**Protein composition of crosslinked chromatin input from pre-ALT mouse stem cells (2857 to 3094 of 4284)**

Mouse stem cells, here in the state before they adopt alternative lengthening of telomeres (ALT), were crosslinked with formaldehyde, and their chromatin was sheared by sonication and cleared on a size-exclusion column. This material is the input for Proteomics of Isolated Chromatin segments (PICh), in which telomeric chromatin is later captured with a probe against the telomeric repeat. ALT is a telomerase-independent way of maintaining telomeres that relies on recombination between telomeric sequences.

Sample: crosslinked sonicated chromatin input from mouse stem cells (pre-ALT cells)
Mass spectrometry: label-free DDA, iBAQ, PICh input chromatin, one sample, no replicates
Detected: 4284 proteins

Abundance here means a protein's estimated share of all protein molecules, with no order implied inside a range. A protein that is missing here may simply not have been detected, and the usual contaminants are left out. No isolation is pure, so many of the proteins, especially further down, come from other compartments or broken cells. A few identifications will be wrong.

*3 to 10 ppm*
gene	protein_name	annotated_in
Abr	Active breakpoint cluster region-related protein	cell projection and dendritic spine
Acaa1a/Acaa1b	3-ketoacyl-CoA thiolase A, peroxisomal	peroxisome
Actn3	Alpha-actinin-3	
Adpgk	ADP-dependent glucokinase	secreted
Ahctf1	Protein ELYS	chromosome and centromere
Amdhd2	N-acetylglucosamine-6-phosphate deacetylase	
Ammecr1	Nuclear protein AMMECR1	nucleus
Ammecr1l	AMMECR1-like protein	
Anapc2	Anaphase-promoting complex subunit 2	
Anapc7	Anaphase-promoting complex subunit 7	cytoplasm and cytoskeleton
Ankle2	Ankyrin repeat and LEM domain-containing protein 2	endoplasmic reticulum
Ankrd10	Ankyrin repeat domain-containing protein 10	
Aplp2	Amyloid beta precursor like protein 2	cell membrane and nucleus
Atpaf1	ATP synthase mitochondrial F1 complex assembly factor 1	mitochondrion
Aurkc	Aurora kinase C	nucleus and chromosome
Baiap2	BAR/IMD domain-containing adapter protein 2	cytoplasm and membrane
Bcar1	Breast cancer anti-estrogen resistance protein 1	cell junction and focal adhesion
Bend3	BEN domain-containing protein 3	nucleus and nucleolus
Bin2/Bin1/Amph	Bridging integrator 2	cytoplasm and cell projection
Birc6	Dual E2 ubiquitin-conjugating enzyme/E3 ubiquitin-protein ligase BIRC6	Golgi and endosome
Bms1	BMS1 homolog, ribosome assembly protein (Yeast)	
Bod1l	Biorientation of chromosomes in cell division protein 1-like 1	chromosome
Camk2b/Camk2g	Calcium/calmodulin-dependent protein kinase type II subunit beta	cytoplasm and cytoskeleton
Cbl	E3 ubiquitin-protein ligase CBL	cytoplasm and cell membrane
Cc2d1a	Coiled-coil and C2 domain-containing protein 1A	cytoplasm and nucleus
Ccdc51	Mitochondrial potassium channel	mitochondrion
Ccna2	Cyclin-A2	nucleus and cytoplasm
Ccnh	Cyclin-H	nucleus
Cdc40	Pre-mRNA-processing factor 17	nucleus
Cdk5	Cyclin-dependent kinase 5	nucleus and cytoplasm
Cenpt	Centromere protein T	nucleus and chromosome
Cep43	Centrosomal protein 43	cytoplasm and cytoskeleton
Chaf1a	Chromatin assembly factor 1 subunit A	nucleus
Ciao1	Probable cytosolic iron-sulfur protein assembly protein CIAO1	cytoplasm
Cit	Citron Rho-interacting kinase	cytoplasm
Cks2	Cyclin-dependent kinases regulatory subunit 2	
Cmss1	Protein CMSS1	
Cog1	Conserved oligomeric Golgi complex subunit 1	Golgi
Cpox	Oxygen-dependent coproporphyrinogen-III oxidase, mitochondrial	mitochondrion
Csad	Cysteine sulfinic acid decarboxylase	
Ctc1	CST complex subunit CTC1	nucleus and chromosome
Ctdp1	RNA polymerase II subunit A C-terminal domain phosphatase	nucleus and cytoplasm
Ctr9	RNA polymerase-associated protein CTR9 homolog	nucleus
Cwc27	Spliceosome-associated protein CWC27 homolog	nucleus
Dbn1	Drebrin	cytoplasm and cell projection
Dcxr	L-xylulose reductase	membrane and apical cell membrane
Ddx24	ATP-dependent RNA helicase DDX24	cytoplasm and nucleus
Ddx54	ATP-dependent RNA helicase DDX54	nucleus and nucleolus
Dhtkd1	2-oxoadipate dehydrogenase complex component E1	mitochondrion
Dhx33	ATP-dependent RNA helicase DHX33	nucleus and nucleolus
Dhx38	Pre-mRNA-splicing factor ATP-dependent RNA helicase PRP16	
Dlgap4	Disks large-associated protein 4	membrane
Dnah12	Dynein axonemal heavy chain 12	cytoplasm and cytoskeleton
Dnajc10	DnaJ homolog subfamily C member 10	endoplasmic reticulum
Dnmt3a	DNA (cytosine-5)-methyltransferase 3A	nucleus and chromosome
Dock6	Dedicator of cytokinesis protein 6	cytoplasm and perinuclear region
Dpm1	Dolichol-phosphate mannosyltransferase subunit 1	endoplasmic reticulum
Dpysl5	Dihydropyrimidinase-related protein 5	cytoplasm
Dus1l	tRNA-dihydrouridine(16/17) synthase [NAD(P)(+)]-like	cytoplasm and nucleus
Dus3l	tRNA-dihydrouridine(47) synthase [NAD(P)(+)]-like	
Echdc2	Enoyl-CoA hydratase domain-containing protein 2, mitochondrial	mitochondrion
Erich1	Glutamate rich 1	
Exoc3	Exocyst complex component 3	cytoplasm and perinuclear region
Exosc1	Exosome complex component CSL4	nucleus and nucleolus
Faim	Fas apoptotic inhibitory molecule 1	cytoplasm
Fam107b	Protein FAM107B	
Fam114a2	Protein FAM114A2	
FAM120A	Constitutive coactivator of PPAR-gamma-like protein 1	cytoplasm and cell membrane
Fam241b	Protein FAM241B	membrane
Fam98a	Protein FAM98A	
Fam98c	Family with sequence similarity 98, member C	
Fdxr	NADPH:adrenodoxin oxidoreductase, mitochondrial	mitochondrion
Fip1l1	Pre-mRNA 3'-end-processing factor FIP1	nucleus
Fnta	Protein farnesyltransferase/geranylgeranyltransferase type-1 subunit alpha	
Galk2	N-acetylgalactosamine kinase	
Gbf1	Golgi-specific brefeldin A-resistance guanine nucleotide exchange factor 1	Golgi and endoplasmic reticulum
Gcc2	GRIP and coiled-coil domain-containing protein 2	cytoplasm and Golgi
Gcdh	Glutaryl-CoA dehydrogenase, mitochondrial	mitochondrion
Gja1	Gap junction alpha-1 protein	cell membrane and cell junction
Golga5	Golgin subfamily A member 5	Golgi
Grsf1	G-rich sequence factor 1	mitochondrion
Gsdma	Gasdermin-A	cytoplasm and perinuclear region
Gtf2h4	General transcription factor IIH subunit 4	nucleus
Gtf3c2	General transcription factor 3C polypeptide 2	nucleus
Gtf3c4	General transcription factor 3C polypeptide 4	nucleus
Hebp1	Heme-binding protein 1	cytoplasm
Hemk2	Methyltransferase HEMK2	nucleus
Hook1	Protein Hook homolog 1	cytoplasm and cytoskeleton
Hspa1a/Hspa1b	Heat shock 70 kDa protein 1A	cytoplasm and nucleus
Htatsf1	17S U2 SnRNP complex component HTATSF1	nucleus and chromosome
IntS13	Integrator complex subunit 13	nucleus and cytoplasm
Ints7	Integrator complex subunit 7	nucleus and chromosome
Ints8	Integrator complex subunit 8	nucleus and chromosome
Ipo13	Importin-13	cytoplasm and nucleus
Ipo8	Importin-8	cytoplasm and nucleus
Irgm1	Immunity-related GTPase family M protein 1	Golgi and cell membrane
Jade1	Protein Jade-1	nucleus and chromosome
Kank2	KN motif and ankyrin repeat domain-containing protein 2	cytoplasm and mitochondrion
Kdm4a	Lysine-specific demethylase 4A	nucleus
Kdm4c	Lysine-specific demethylase 4C	nucleus
L2hgdh	L-2-hydroxyglutarate dehydrogenase, mitochondrial	mitochondrion
L3mbtl2	Lethal(3)malignant brain tumor-like protein 2	nucleus
Lss	Lanosterol synthase	endoplasmic reticulum
Luc7l3	Luc7-like protein 3	nucleus
Maea	E3 ubiquitin-protein transferase MAEA	cytoplasm and nucleus
Mark3	MAP/microtubule affinity-regulating kinase 3	cell membrane and cell projection
Mcm3ap	Germinal-center associated nuclear protein	cytoplasm and nucleus
Mga	MAX gene-associated protein	nucleus
Mia3	Transport and Golgi organization protein 1 homolog	endoplasmic reticulum
Mical1	[F-actin]-monooxygenase MICAL1	cytoplasm and cytoskeleton
Mplkip	M-phase-specific PLK1-interacting protein	nucleus and cytoplasm
Mprip	Myosin phosphatase Rho-interacting protein	cytoplasm and cytoskeleton
Mrm3	rRNA methyltransferase 3, mitochondrial	mitochondrion
Mrpl50	Large ribosomal subunit protein mL50	mitochondrion
Msantd2	Myb/SANT-like DNA-binding domain-containing protein 2	
Mtpap	Poly(A) RNA polymerase, mitochondrial	cytoplasm and mitochondrion
Mtrr	Methionine synthase reductase	cytoplasm
Mvd	Diphosphomevalonate decarboxylase	cytoplasm
Myof	Myoferlin	cell membrane and nucleus
N4bp3	NEDD4-binding protein 3	cytoplasmic vesicle and cell projection
Nanp	N-acylneuraminate-9-phosphatase	
Nap1l1	Nucleosome assembly protein 1-like 1	nucleus and cytoplasm
Napg	Gamma-soluble NSF attachment protein	membrane and Golgi
Nde1	Nuclear distribution protein nudE homolog 1	cytoplasm and cytoskeleton
Ndufb5	NADH dehydrogenase [ubiquinone] 1 beta subcomplex subunit 5, mitochondrial	mitochondrion
Ndufb9	NADH dehydrogenase [ubiquinone] 1 beta subcomplex subunit 9	mitochondrion
Ndufs6	NADH dehydrogenase [ubiquinone] iron-sulfur protein 6, mitochondrial	mitochondrion
Nek3	Serine/threonine-protein kinase Nek3	cytoplasm and cell projection
Nelfcd	Negative elongation factor D	nucleus
Nfya	Nuclear transcription factor Y subunit alpha	nucleus
Nkapd1	NKAP domain containing 1	
Nom1	Nucleolar MIF4G domain-containing protein 1	nucleus and nucleolus
Nop9	Nucleolar protein 9	
Nt5dc1	5'-nucleotidase domain-containing protein 1	
Nubpl	Iron-sulfur cluster transfer protein NUBPL	mitochondrion
Nxn	Nucleoredoxin	cytoplasm and cytosol
Odr4	Protein odr-4 homolog	membrane
Osbp	Oxysterol-binding protein 1	cytoplasm and cytosol
Pacs1	Phosphofurin acidic cluster sorting protein 1	Golgi
Pck2	Phosphoenolpyruvate carboxykinase [GTP], mitochondrial	mitochondrion
Pctp	Phosphatidylcholine transfer protein	cytoplasm
Pex5	Peroxisomal targeting signal 1 receptor	cytoplasm and cytosol
Pgs1	CDP-diacylglycerol--glycerol-3-phosphate 3-phosphatidyltransferase, mitochondrial	mitochondrion
Pias2	E3 SUMO-protein ligase PIAS2	nucleus and pml body
Plekha7	Pleckstrin homology domain-containing family A member 7	cell junction and adherens junction
Plod2	Procollagen-lysine,2-oxoglutarate 5-dioxygenase 2	rough endoplasmic reticulum membrane
Pole	DNA polymerase epsilon catalytic subunit A	nucleus
Polr1b	DNA-directed RNA polymerase I subunit RPA2	nucleus and nucleolus
Polr3a	DNA-directed RNA polymerase	
Polr3d	DNA-directed RNA polymerase III subunit RPC4	nucleus
Pphln1	Periphilin-1	nucleus and cytoplasm
Ppp1r12c	Protein phosphatase 1 regulatory subunit 12C	cytoplasm and cytoskeleton
Preb	Guanine nucleotide-exchange factor SEC12	endoplasmic reticulum and nucleus
Prkaa1	5'-AMP-activated protein kinase catalytic subunit alpha-1	cytoplasm and nucleus
Prp4k	Serine/threonine-protein kinase PRP4 homolog	nucleus and chromosome
Prpf18	Pre-mRNA-splicing factor 18	nucleus
Prrc2a	Protein PRRC2A	cytoplasm and nucleus
Prxl2b	Prostamide/prostaglandin F synthase	cytoplasm and cytosol
Ptgr1	Prostaglandin reductase 1	cytoplasm
Q3TQI7	Splicing factor C9orf78 homolog	nucleus and chromosome
Q6PIU9	Uncharacterized protein FLJ45252 homolog	
Q8C5K5	Uncharacterized protein CXorf38 homolog	
Qprt	Nicotinate-nucleotide pyrophosphorylase [carboxylating]	
Rab3gap2	Rab3 GTPase-activating protein non-catalytic subunit	cytoplasm and endoplasmic reticulum
Rad1	Cell cycle checkpoint protein RAD1	nucleus
Rad18	E3 ubiquitin-protein ligase RAD18	nucleus and cytoplasm
Rai14	Ankycorbin	cytoplasm and cytoskeleton
Ranbp9	Ran-binding protein 9	cytoplasm and cell membrane
Rars2	Probable arginine--tRNA ligase, mitochondrial	mitochondrion
Rbbp6	E3 ubiquitin-protein ligase RBBP6	nucleus and nucleolus
Rbfa	Putative ribosome-binding factor A, mitochondrial	mitochondrion
Rbm5	RNA-binding protein 5	nucleus
Rbx1	E3 ubiquitin-protein ligase RBX1	cytoplasm and nucleus
Rcn1	Reticulocalbin-1	endoplasmic reticulum
Reps1	RalBP1-associated Eps domain-containing protein 1	membrane and clathrin-coated pit
Rest	RE1-silencing transcription factor	nucleus and cytoplasm
Ric8a	Chaperone Ric-8A	cytoplasm and cell cortex
Rnf40	E3 ubiquitin-protein ligase BRE1B	nucleus
Rpp30	Ribonuclease P protein subunit p30	nucleus and nucleolus
Rpusd2	Pseudouridylate synthase RPUSD2	
Scaf8	SR-related and CTD-associated factor 8	nucleus
Sco2	Protein SCO2 homolog, mitochondrial	mitochondrion
Setd1a	Histone-lysine N-methyltransferase SETD1A	nucleus and chromosome
Setx	Probable helicase senataxin	nucleus and nucleoplasm
Shoc2	Leucine-rich repeat protein SHOC-2	cytoplasm and nucleus
Siva1	Apoptosis regulatory protein Siva	cytoplasm and nucleus
Skic3	Superkiller complex protein 3	cytoplasm and nucleus
Slc25a11	Mitochondrial 2-oxoglutarate/malate carrier protein	mitochondrion
Sms	Spermine synthase	
Snrnp27	U4/U6.U5 small nuclear ribonucleoprotein 27 kDa protein	nucleus
Snx4	Sorting nexin-4	early endosome and early endosome membrane
Sptlc1	Serine palmitoyltransferase 1	endoplasmic reticulum
Ss18l2	SS18-like protein 2	
Stam2	Signal transducing adapter molecule 2	cytoplasm and early endosome membrane
Sun1	SUN domain-containing protein 1	nucleus and cytoplasmic vesicle
Synrg	Synergin gamma	cytoplasm and cytosol
Tacc2	Transforming acidic coiled-coil-containing protein 2	cytoplasm and nucleus
Tango6	Transport and Golgi organization protein 6 homolog	membrane
Tasor	Protein TASOR	nucleus and chromosome
Tbl1x	F-box-like/WD repeat-containing protein TBL1X	nucleus
Tdrd12	Putative ATP-dependent RNA helicase TDRD12	
Tent4b	Terminal nucleotidyltransferase 4B	nucleus and nucleolus
Terf1	Telomeric repeat-binding factor 1	nucleus and chromosome
Tex30	Testis-expressed protein 30	
Tfap4	Activator protein 4	
Tfip11	Tuftelin-interacting protein 11	cytoplasm and nucleus
Thada	tRNA (32-2'-O)-methyltransferase regulator THADA	
Tmem126a	Transmembrane protein 126A	mitochondrion
Tnip1	TNFAIP3-interacting protein 1	cytoplasm and nucleus
Top3b	DNA topoisomerase 3-beta-1	
Tubgcp2	Gamma-tubulin complex component 2	cytoplasm and cytoskeleton
Tubgcp3	Gamma-tubulin complex component 3	cytoplasm and cytoskeleton
Ube2j1	Ubiquitin-conjugating enzyme E2 J1	endoplasmic reticulum
Ugp2	UTP--glucose-1-phosphate uridylyltransferase	cytoplasm
Upf3b	UPF3 regulator of nonsense transcripts homolog B (yeast)	
Usp16	Ubiquitin carboxyl-terminal hydrolase 16	nucleus and cytoplasm
Usp19	Ubiquitin carboxyl-terminal hydrolase 19	endoplasmic reticulum
Usp47	Ubiquitin carboxyl-terminal hydrolase 47	cytoplasm
Utrn	Utrophin	
Vasp	Vasodilator-stimulated phosphoprotein	cytoplasm and cytoskeleton
Vps16	Vacuolar protein sorting-associated protein 16 homolog	late endosome membrane and lysosome
Vps50	Syndetin	recycling endosome and membrane
Vps53	Vacuolar protein sorting-associated protein 53 homolog	Golgi and endosome membrane
Wdr11	WD repeat-containing protein 11	cytoplasm and cytoskeleton
Wdr46	WD repeat-containing protein 46	nucleus and nucleolus
Wdr59	GATOR2 complex protein WDR59	lysosome
Wdr76	WD repeat-containing protein 76	
Yeats4	YEATS domain-containing protein 4	nucleus
Zfp936	Zinc finger protein 936	
Zfpl1	Zinc finger protein-like 1	Golgi
Zmym1	Zinc finger, MYM domain containing 1	
Znf346	Zinc finger protein 346	nucleus and nucleolus
Znf512	Zinc finger protein 512	nucleus
Znf598	E3 ubiquitin-protein ligase ZNF598	cytoplasm and cytosol
Znf652	Zinc finger protein 652	nucleus
Zscan10	Zinc finger and SCAN domain-containing protein 10	nucleus
Zyg11b	Protein zyg-11 homolog B	
Zzef1	Zinc finger ZZ-type and EF-hand domain-containing protein 1	